Title: Rims3 Regulating synaptic membrane exocytosis protein 3 in Rattus norvegicus

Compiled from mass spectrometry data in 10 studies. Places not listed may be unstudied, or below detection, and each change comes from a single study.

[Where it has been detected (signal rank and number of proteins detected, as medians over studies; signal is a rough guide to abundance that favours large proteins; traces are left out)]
frontal cortex [rank 2800 of 6700 (1 study)]
spinal cord [rank 3200 of 6600 (3 studies, 1400 to 3800)]
cerebellum molecular layer [rank 3000 of 5100 (1 study)]
INS-1E cells [rank 5400 of 10000 (1 study)]
hippocampus [rank 5500 of 8900 (2 studies, 4100 to 6900)]

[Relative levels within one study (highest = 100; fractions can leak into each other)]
fractions of INS-1E cells: cytoplasm 100, whole 54, membranes 44, nucleus 42

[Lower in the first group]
rat INS-1E insulinoma cells; thapsigargin 200 nM (24 h) vs untreated: 1.5× (n=2)
rat INS-1E insulinoma cells; palmitate 0.4 mM (24 h) vs untreated: 1.6× (n=2)

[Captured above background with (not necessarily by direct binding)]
GST-14-3-3 epsilon pull-downs from cortical neuron lysate of embryonic rats; wild-type 14-3-3 pull-down vs K49E mutant 14-3-3 pull-down, both with vehicle: quantified only in WT vehicle (n=3)